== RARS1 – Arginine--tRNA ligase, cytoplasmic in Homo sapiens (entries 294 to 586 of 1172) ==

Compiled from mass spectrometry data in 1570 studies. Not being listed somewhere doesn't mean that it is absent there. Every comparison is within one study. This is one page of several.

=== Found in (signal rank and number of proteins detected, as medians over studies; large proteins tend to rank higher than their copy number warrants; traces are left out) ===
U937 cells | #440 of 5400 (6 studies, 310 to 910)
Ewing sarcoma cells | #520 of 7300 (1 study)
OVSAHO cells | #430 of 5000 (1 study)
Expi293F cells | #360 of 3400 (1 study)
JJN-3 cells | #560 of 8400 (1 study)
RD cells (Homo sapiens with Enterovirus A71) | #310 of 2600 (1 study)
SW48 cells | #360 of 3400 (1 study)
ovarian tumor | #520 of 7300 (3 studies, 510 to 560)
podocytes | #320 of 2700 (2 studies, 260 to 370)
dermal lymphatic endothelial cells | #420 of 4600 (1 study)
medulloblastoma | #540 of 7700 (2 studies, 460 to 620)
coronary artery smooth muscle cells | #370 of 3600 (2 studies, 340 to 400)
PeTa cells | #370 of 3700 (1 study)
melanoma | #530 of 7300 (3 studies, 220 to 1400)
SK-N-SH cells (Homo sapiens with Japanese encephalitis virus) | #350 of 3200 (1 study)
pericytes (Homo sapiens with Severe acute respiratory syndrome coronavirus 2) | #500 of 6500 (1 study)
SET-2 cells | #480 of 5900 (1 study)
mammary xenograft tumor (Homo sapiens with Mus musculus) | #560 of 8100 (1 study)
acute myeloid leukemia cells | #410 of 4300 (1 study)
HAP1 cells | #530 of 7000 (12 studies, middle half 360 to 660)
astrocytes (Homo sapiens with Severe acute respiratory syndrome coronavirus 2) | #470 of 5600 (1 study)
LNCaP cells | #440 of 5000 (8 studies, middle half 300 to 560)
Flp-In 293 cells | #550 of 7700 (1 study)
nasal epithelium ALI culture | #410 of 4300 (1 study)
Ramos cells | #420 of 4500 (5 studies, 230 to 490)
MM.1S cells | #480 of 5600 (8 studies, middle half 410 to 670)
stem cell-derived cardiomyocyte aggregates | #400 of 4000 (1 study)
K562 cells | #490 of 5800 (23 studies, middle half 240 to 560)
limbal epithelial stem cells | #410 of 4100 (1 study)
SCC61 cells | #370 of 3300 (1 study)
NCI-H23 cells | #470 of 5400 (2 studies, 350 to 590)
786-O cells | #260 of 1600 (3 studies, 240 to 320)
pancreatic neuroendocrine neoplasm | #540 of 7000 (1 study)
internal thoracic artery endothelial cells | #350 of 3000 (1 study)
HaCaT cells (Homo sapiens with Human alphaherpesvirus 1) | #490 of 5800 (1 study)
SK-N-SH cells (Homo sapiens with West Nile virus) | #370 of 3200 (1 study)
lung microvascular endothelial cells | #440 of 4600 (1 study)
kidney tubulointerstitium | #540 of 6800 (1 study)
nasal epithelium ALI culture (Homo sapiens with Severe acute respiratory syndrome coronavirus 2) | #430 of 4300 (1 study)
A549-ACE2 cells | #490 of 5700 (3 studies, 300 to 720)
THP-1 cells | #440 of 4400 (20 studies, middle half 370 to 580)
HepG2 cells | #500 of 5800 (21 studies, middle half 260 to 720)
MCF7 cells | #420 of 4100 (38 studies, middle half 340 to 530)
NB4 cells | #460 of 4900 (2 studies, 360 to 560)
LNCaP AI cells | #540 of 6700 (1 study)
MO3.13 cells | #280 of 1800 (4 studies, 140 to 310)
RD cells | #580 of 7700 (2 studies, 560 to 600)
RPE1 cells | #360 of 3000 (5 studies, 180 to 470)
bone marrow plasma cells | #460 of 4900 (2 studies, 280 to 650)
EGI-1 cells | #500 of 5800 (1 study)
PC-3 and PC-3M cells | #340 of 2600 (1 study)
NCM460 cells | #240 of 1300 (1 study)
iPSC-derived podocytes | #390 of 3400 (1 study)
BLM cells | #580 of 7700 (1 study)
LUHMES cells | #460 of 4700 (2 studies, 290 to 630)
neural stem cells | #610 of 8400 (2 studies, 530 to 690)
SNU-475 cells | #210 of 1000 (1 study)
iPSC-derived midbrain progenitor cells | #550 of 6700 (1 study)
induced neurons | #510 of 5900 (5 studies, 190 to 720)
NCI-H1975 cells | #500 of 5500 (2 studies, 250 to 740)
SCaBER cells | #490 of 5400 (1 study)
colon cancer cells | #520 of 6100 (1 study)
OV81.2 cells | #570 of 7200 (1 study)
Hs 766T cells | #330 of 2400 (2 studies, 300 to 360)
SK-N-BE(2)-C cells | #460 of 4700 (1 study)
22Rv1 cells | #480 of 5100 (9 studies, middle half 380 to 890)
DKFZ-BT66 cells | #510 of 5700 (1 study)
AC16 cells | #550 of 6500 (2 studies, 490 to 610)
pancreatic stellate cells | #360 of 2800 (2 studies, 220 to 500)
OE33 cells | #460 of 4600 (2 studies, 290 to 630)
RPMI-8226 cells | #480 of 4900 (3 studies, 250 to 700)
BxPC-3 cells | #390 of 3300 (3 studies, 390 to 450)
endothelial cells | #350 of 2700 (2 studies, 180 to 530)
HMy2.C1R cells | #610 of 7700 (1 study)
H9 embryonic stem cells | #470 of 4600 (1 study)
SUIT-2 cells | #330 of 2300 (2 studies, 320 to 350)
KBM-7 cells | #600 of 7500 (1 study)
iris | #370 of 2800 (1 study)
colorectal adenoma | #500 of 5200 (2 studies, 350 to 650)
H226 cells | #390 of 3100 (1 study)
trophectoderm stem cells | #380 of 3000 (1 study)
RCC4 cells | #560 of 6300 (1 study)
astrocytes (Homo sapiens with Human immunodeficiency virus 1 with Severe acute respiratory syndrome coronavirus 2) | #520 of 5600 (1 study)
medulloblastoma tumor | #640 of 8300 (1 study)
NCI-H292 cells | #320 of 2000 (1 study)
foreskin fibroblasts | #380 of 3000 (3 studies, 230 to 610)
pancreatic cancer cells | #560 of 6300 (3 studies, 180 to 830)
SiHa cells (Homo sapiens with Human papillomavirus type 16) | #440 of 3900 (1 study)
myoblasts | #360 of 2700 (2 studies, 310 to 420)
HPDE cells | #360 of 2500 (1 study)
SeAx cells | #420 of 3500 (1 study)
CD4+CCR6+ T cells | #500 of 5000 (1 study)
synovial membrane | #600 of 7000 (1 study)
ARPE-19 cells | #580 of 6600 (2 studies, 380 to 790)
aortic endothelial cells | #560 of 6100 (2 studies, 290 to 840)
pancreatic β-like cell spheroids | #350 of 2400 (1 study)
Jurkat cells | #540 of 5600 (19 studies, middle half 450 to 650)
LS174T cells | #500 of 4700 (2 studies, 320 to 680)
iPSC-derived astrocytes | #600 of 6800 (4 studies, 570 to 1100)
PEER cells | #420 of 3400 (1 study)
MV4-11 cells | #580 of 6300 (6 studies, 360 to 940)
H292 cells | #300 of 1700 (1 study)
SK-N-SH cells | #420 of 3300 (1 study)
Caki-1 cells | #340 of 2200 (3 studies, 280 to 430)
H441 cells | #640 of 7600 (3 studies, 530 to 1400)
MelJuSo cells | #520 of 5000 (2 studies, 220 to 830)
SW620 cells | #520 of 5000 (6 studies, 430 to 940)
myoblasts (Homo sapiens with Zika virus) | #420 of 3300 (1 study)
skin fibroblasts | #460 of 3900 (10 studies, middle half 350 to 670)
Ishikawa cells | #540 of 5400 (2 studies, 250 to 840)
SW1463 cells | #690 of 8600 (1 study)
maternal-fetal contact region | #260 of 1200 (1 study)
JHOC-5 cells | #620 of 6900 (2 studies, 560 to 680)
proximal tubular epithelial cells | #600 of 6400 (1 study)
HMC3 cells | #680 of 8100 (2 studies, 470 to 890)
intestinal organoid monolayers (Homo sapiens with microbial community) | #600 of 6300 (1 study)
IMR-90 cells | #660 of 7500 (1 study)
HFE cells | #310 of 1700 (1 study)
bronchial epithelial cells | #460 of 3600 (2 studies, 440 to 480)
SNU-387 cells | #610 of 6300 (2 studies, 590 to 620)
RPTEC/TERT1 cells | #440 of 3300 (2 studies, 420 to 460)
H460 cells | #530 of 4800 (2 studies, 260 to 800)
iPSC-derived cardiomyocytes | #520 of 4600 (8 studies, middle half 410 to 640)
differentiated neurons | #430 of 3200 (1 study)
HPAC cells | #380 of 2400 (3 studies, 180 to 380)
pancreatic duct-like organoids | #500 of 4200 (1 study)
MOLT-16 cells | #440 of 3400 (1 study)
intrahepatic cholangiocarcinoma cell lines | #400 of 2700 (1 study)
CHP-212 cells | #340 of 1900 (1 study)
HEK293T cells (Homo sapiens with Human immunodeficiency virus 1) | #220 of 800 (1 study)
MCF10A cells | #450 of 3400 (11 studies, middle half 300 to 540)
metastatic pancreatic ductal adenocarcinoma tumor | #640 of 7000 (1 study)
exocrine pancreas parenchyma | #380 of 2500 (1 study)
HEK293A cells | #510 of 4400 (1 study)
LP-1 cells | #700 of 8100 (1 study)
articular chondrocytes | #660 of 7200 (1 study)
dermal fibroblasts | #570 of 5300 (10 studies, middle half 280 to 860)
Purkinje cells | #460 of 3400 (1 study)
jejunal enteroids | #640 of 6700 (1 study)
colorectal cancer organoids | #530 of 4600 (4 studies, 220 to 1100)
MDA-MB-415 cells | #500 of 4000 (1 study)
HEK293T cells (Homo sapiens with Human immunodeficiency virus 2) | #220 of 820 (1 study)
iPSC-derived macrophages | #530 of 4500 (4 studies, 380 to 710)
AC16 cells (Homo sapiens with Severe acute respiratory syndrome coronavirus 2) | #520 of 4400 (1 study)
pancreatic islets | #540 of 4700 (3 studies, 500 to 550)
HGEK-16 gingival keratinocytes (Homo sapiens with Aggregatibacter aphrophilus) | #460 of 3300 (1 study)
Capan-2 cells | #390 of 2400 (3 studies, 310 to 390)
HBLAK cells | #390 of 2400 (1 study)
MD55A3 cells | #700 of 7700 (1 study)
THP-1 cells (Homo sapiens with Mycobacterium marinum) | #440 of 3100 (1 study)
DKFZ-BT40 cells | #600 of 5600 (1 study)
pancreatic cancer cell lines | #470 of 3500 (1 study)
mobilized peripheral blood CD34+ cells | #730 of 8300 (1 study)
HEK293T cells (Homo sapiens with Severe acute respiratory syndrome coronavirus 2) | #580 of 5200 (1 study)
embryo | #280 of 1200 (1 study)
CFPAC-1 cells | #380 of 2200 (2 studies, 370 to 380)
neuroblastoma cells | #420 of 2700 (2 studies, 230 to 610)
midbrain organoids | #530 of 4400 (2 studies, 340 to 720)
skin-derived mast cells | #520 of 4100 (1 study)
kidney tubules | #570 of 5000 (1 study)
SGBS preadipocytes | #410 of 2600 (1 study)
granulosa cells | #510 of 4000 (4 studies, 350 to 660)
WI-38 cells | #410 of 2500 (1 study)
HFF-1 cells | #560 of 4700 (4 studies, 400 to 700)
SK-BR-3 cells | #610 of 5600 (3 studies, 130 to 1800)
neuroepithelial stem cells | #460 of 3200 (1 study)
bone marrow mesenchymal stromal cells | #570 of 4800 (2 studies, 310 to 830)
NCI-H929 cells | #760 of 8500 (1 study)
breast tumor | #500 of 3700 (8 studies, middle half 400 to 780)
ACH-3P cells | #420 of 2600 (1 study)
BEAS-2B cells | #410 of 2500 (3 studies, 380 to 780)
HGEK-16 gingival keratinocytes | #460 of 3100 (1 study)
451Lu cells | #520 of 4000 (1 study)
MEG-01 cells | #710 of 7300 (2 studies, 610 to 800)
metastatic tumor | #380 of 2100 (1 study)
colon goblet cells | #690 of 6800 (1 study)
pluripotent stem cells | #630 of 5600 (1 study)
honeycomb cyst airway | #500 of 3500 (1 study)
NIH:OVCAR-3 cells | #590 of 4900 (1 study)
pancreatic tumor | #600 of 5100 (4 studies, 510 to 890)
ChiPS4 cells | #520 of 3900 (1 study)
keratinocytes | #540 of 4100 (6 studies, 270 to 810)
liver spheroids | #520 of 3700 (2 studies, 440 to 590)
MFM223 and MDA-MB-231 cells | #710 of 6900 (1 study)
bone marrow mesenchymal progenitor cells | #500 of 3500 (1 study)
P12-ICHIKAWA cells | #490 of 3300 (1 study)
NT2 cells | #660 of 6100 (2 studies, 650 to 670)
EA.hy926 cells | #750 of 7900 (2 studies, 670 to 840)
HEL cells | #630 of 5500 (1 study)
leukemic stem/progenitor cells | #760 of 7800 (1 study)
BT40 cells | #580 of 4600 (1 study)
pluripotent stem cell-derived neurons | #550 of 4100 (1 study)
lung adenocarcinoma cells | #720 of 7100 (2 studies, 590 to 860)
cardiac microtissue | #490 of 3300 (1 study)
glioblastoma cells | #500 of 3400 (6 studies, 210 to 1600)
epidermis of skin equivalent | #520 of 3700 (1 study)
CCRF-CEM cells | #520 of 3600 (1 study)
macrophages | #520 of 3600 (2 studies, 350 to 690)
HGEK-16 gingival keratinocytes (Homo sapiens with Aggregatibacter actinomycetemcomitans) | #500 of 3300 (1 study)
Burkitt lymphoma tumor | #600 of 4900 (1 study)
placenta | #350 of 1600 (1 study)
RS4;11 cells | #660 of 5800 (1 study)
HGEK-16 gingival keratinocytes (Homo sapiens with Aggregatibacter aphrophilus with Aggregatibacter actinomycetemcomitans) | #500 of 3300 (1 study)
AGS cells | #640 of 5300 (3 studies, 620 to 680)
pancreatic tumor epithelium | #490 of 3200 (1 study)
ES-2 cells | #610 of 4800 (1 study)
cytotrophoblast progenitor cells | #480 of 2900 (1 study)
peripheral blood mononuclear cells | #680 of 5900 (5 studies, 450 to 1300)
Mast97 cells | #830 of 8700 (1 study)
neurons | #670 of 5800 (1 study)
colorectal tumor | #560 of 4000 (5 studies, 440 to 640)
LN-229 cells | #390 of 2000 (2 studies, 280 to 500)
OMM2.5 cells | #520 of 3400 (1 study)
A2780 cells | #700 of 6100 (4 studies, 560 to 1100)
brown adipocytes | #490 of 3100 (1 study)
AML blasts | #680 of 5800 (2 studies, 500 to 850)
MOLM-13 cells | #620 of 4800 (4 studies, 370 to 920)
brain organoids (Homo sapiens with Oropouche virus) | #650 of 5200 (1 study)
gingival fibroblasts (Homo sapiens with Human alphaherpesvirus 1) | #650 of 5200 (1 study)
epithelial cells | #480 of 2900 (1 study)
cerebral organoids | #660 of 5400 (9 studies, middle half 470 to 800)
double-positive cells | #680 of 5800 (1 study)
umbilical vein endothelial cells | #580 of 4100 (6 studies, 300 to 730)
mature monocyte-derived dendritic cells | #560 of 3800 (1 study)
HFF-1 cells (Homo sapiens with Monkeypox virus) | #500 of 3000 (1 study)
hCMEC/D3 cells | #670 of 5500 (2 studies, 660 to 680)
OSU-CLL cells | #260 of 840 (1 study)
BE(2)-C cells | #670 of 5400 (2 studies, 370 to 980)
MKN45 cells | #450 of 2400 (1 study)
colon mucosa | #570 of 3700 (4 studies, 350 to 760)
prefrontal cortex | #860 of 8500 (1 study)
K029A cells | #750 of 6600 (1 study)
adipocytes | #570 of 3700 (2 studies, 220 to 910)
MNT-1 cells | #710 of 5800 (2 studies, 500 to 920)
peripheral blood leukemia cells | #700 of 5600 (3 studies, 680 to 820)
VCaP cells | #740 of 6300 (2 studies, 380 to 1100)
T-ALL cells | #640 of 4800 (2 studies, 390 to 900)
jejunal enterocytes | #730 of 6200 (1 study)
HCC38 cells | #290 of 960 (1 study)
bone marrow stromal cells | #500 of 2800 (2 studies, 320 to 680)
naive T cells | #690 of 5400 (1 study)
jejunal mucosa | #750 of 6400 (1 study)
astrocytes | #600 of 4000 (3 studies, 330 to 680)
KGN cells | #600 of 4100 (3 studies, 380 to 640)
breast cell lines | #460 of 2300 (1 study)
3D bone model | #550 of 3300 (1 study)
bone marrow reticulocytes | #400 of 1700 (1 study)
A549-ACE2 cells (Homo sapiens with Severe acute respiratory syndrome-related coronavirus) | #720 of 5700 (1 study)
sperm | #480 of 2600 (9 studies, middle half 440 to 620)
SUP-T1 cells | #500 of 2700 (2 studies, 350 to 640)
tumor | #750 of 6200 (1 study)
CaOV3 cells | #680 of 5000 (1 study)
paraganglioma | #560 of 3500 (1 study)
brain endothelial cells | #880 of 8500 (1 study)
IGROV1 cells | #690 of 5200 (1 study)
CD8+ CAR-T cells | #770 of 6400 (1 study)
AML cells | #740 of 5800 (4 studies, 220 to 1200)
activated CD4+ T cells | #570 of 3400 (1 study)
glioblastoma stem cells | #520 of 2900 (2 studies, 260 to 780)
pleura | #720 of 5500 (1 study)
HD-MB03 cells | #640 of 4300 (2 studies, 450 to 820)
monocyte-derived macrophages | #610 of 3900 (10 studies, middle half 520 to 760)
kidney endothelial cells | #900 of 8500 (1 study)
pelvis bone marrow | #730 of 5500 (1 study)
liver metastasis | #820 of 7000 (1 study)
air-liquid interface bronchial epithelial cultures (Homo sapiens with Rhinovirus C) | #430 of 1900 (1 study)
hepatic progenitor cells | #570 of 3400 (1 study)
cardiac endothelial cells | #900 of 8400 (1 study)
blood outgrowth endothelial cells | #900 of 8300 (1 study)
iPSC-derived dopaminergic neurons | #920 of 8800 (1 study)
lung endothelial cells | #910 of 8500 (1 study)
neural progenitor cells | #750 of 5700 (5 studies, 280 to 890)
HSC-6 cells | #560 of 3200 (1 study)
C3A cells | #580 of 3400 (1 study)
lung tumor | #680 of 4700 (5 studies, 400 to 750)
SK-HEP-1 cells | #600 of 3600 (1 study)
HMEC-1 cells | #580 of 3300 (1 study)
SK-OV-3 cells | #660 of 4400 (4 studies, 400 to 720)
prostate tumor xenograft | #390 of 1500 (1 study)
liver endothelial cells | #930 of 8400 (1 study)
cortical plate | #520 of 2600 (1 study)
cortical organoids | #710 of 4800 (5 studies, 270 to 760)
HFF cells infected with parasites (Toxoplasma gondii with Homo sapiens) | #650 of 4000 (1 study)
neural stem cell spheroids | #530 of 2600 (1 study)
OPM-2 cells | #920 of 8100 (1 study)
cardiac fibroblasts | #580 of 3200 (2 studies, 380 to 780)
colon | #680 of 4300 (8 studies, middle half 460 to 860)
QH cells | #610 of 3500 (1 study)
OMM2.3 cells | #590 of 3300 (1 study)
QBI-293 cells | #870 of 7000 (1 study)
HFE145 cells | #510 of 2400 (1 study)
OV231 cells | #880 of 7200 (1 study)
Merkel cell carcinoma xenograft tumor (Homo sapiens with Mus musculus) | #1100 of 11000 (1 study)